**L-type lectin-domain containing receptor kinase IV.1 (LECRK41), Arabidopsis thaliana**

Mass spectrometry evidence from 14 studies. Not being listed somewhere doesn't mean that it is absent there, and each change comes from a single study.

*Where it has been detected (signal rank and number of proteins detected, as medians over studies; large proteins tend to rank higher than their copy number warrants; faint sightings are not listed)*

  leaf epidermis (Arabidopsis thaliana with Fusarium graminearum)	no. 1400 of 3600 (1 study)
  leaf epidermis	no. 1500 of 3700 (1 study)
  leaf	no. 1400 of 2600 (4 studies, 810 to 1700)
  root	no. 3100 of 6200 (2 studies, 2500 to 3800)
  whole plant	no. 2700 of 4600 (3 studies, 1500 to 5100)

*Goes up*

  pNHP1 line vs wild type — leaves of 28-day-old Arabidopsis thaliana plants — 2-fold (n=3)
  pNHP2 line vs wild type — leaves of 28-day-old Arabidopsis thaliana plants — 2-fold (n=3)
  snap33-1 mutant vs wild type — 12-day-old Arabidopsis thaliana seedlings — 9.5-fold (n=3)

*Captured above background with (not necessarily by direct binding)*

  FER-GFP pull-down vs Lti6b-GFP pull-down, untreated — anti-GFP pull-downs from rosettes of 5-week-old Arabidopsis thaliana Col-0 plants — 5.4-fold (n=4)
  FER-GFP pull-down vs Lti6b-GFP pull-down, both infected with powdery mildew — anti-GFP pull-downs from rosettes of 5-week-old Arabidopsis thaliana Col-0 plants — 4.9-fold (n=4)
  FER-GFP pull-down vs Lti6b-GFP pull-down, both Silwet mock treated — anti-GFP pull-downs from rosettes of 5-week-old Arabidopsis thaliana Col-0 plants — 4.5-fold (n=4)
  YFP-RH3 pull-down vs untransformed control, Pst DC3000 hrcC- inoculated — anti-GFP pull-downs from leaves of adult Arabidopsis thaliana plants inoculated with Pseudomonas syringae pv. tomato DC3000 hrcC- — 7.9-fold (n=3)